Title: Cecal contents metabolites in Swiss Webster mice mono-colonized with Citrobacter portucalensis versus germ-free mice

Germ-free male Swiss Webster mice were colonized with Citrobacter portucalensis, a facultatively anaerobic member of the Enterobacteriaceae, and sampled nine days later; their cecal contents were compared with those of germ-free controls by reversed-phase LC-MS in negative ion mode.

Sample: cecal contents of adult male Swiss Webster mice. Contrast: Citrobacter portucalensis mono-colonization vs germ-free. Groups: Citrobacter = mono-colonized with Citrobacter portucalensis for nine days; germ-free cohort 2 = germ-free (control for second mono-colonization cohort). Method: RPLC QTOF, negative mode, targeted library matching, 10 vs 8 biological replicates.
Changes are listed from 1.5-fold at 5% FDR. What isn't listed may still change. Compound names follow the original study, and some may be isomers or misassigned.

Of 113 compounds compared, 10 were higher and 14 lower in “Citrobacter” than in “germ-free cohort 2”.

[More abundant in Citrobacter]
Indolelactic acid: 390-fold; Methylmalonic acid or Succinic acid: 200-fold; 3-Phenyllactic acid: 160-fold; 2-Hydroxy-3-methylpentanoic acid or 2-Hydroxy-4-methylpentanoic acid: 120-fold; Malic acid: 11-fold; 2-Hydroxybutyric acid or 3-Hydroxybutyric acid or 3-Hydroxyisobutyric acid: 5.8-fold; Fumaric acid or Maleic acid: 4.5-fold; Hydroxyglutaric acid or Citramalic acid: 4-fold; Thymine: 4-fold; Pantothenic acid: 3.9-fold.

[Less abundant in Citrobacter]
Aspartyl-phenylalanine: 52-fold; Maltotriose or Raffinose: 27-fold; Lactose: 20-fold; Galactitol or Mannitol: 18-fold; Guanosine: 10-fold; Uridine: 8.4-fold; Galactaric acid or Saccharic acid: 8.2-fold; Glucuronic acid: 4.8-fold; 3-Ureidopropionic acid or Asparagine or Glycyl-glycine: 4.2-fold; Glutamic acid: 3.9-fold; Serine: 3.9-fold; 4-Aminobutyric acid: 3.5-fold; Maleamic acid: 3.1-fold; Gluconic acid: 2.6-fold.

A peak matching methylmalonic or succinic acid rises about 200-fold, alongside malic and fumaric or maleic acid, in line with mixed-acid fermentation by enteric bacteria. Reduced aromatic and branched-chain amino acid products (indolelactic, phenyllactic and hydroxy-methylpentanoic acids) also rise, while dietary sugars and polyols such as lactose, raffinose or maltotriose, and mannitol or galactitol fall.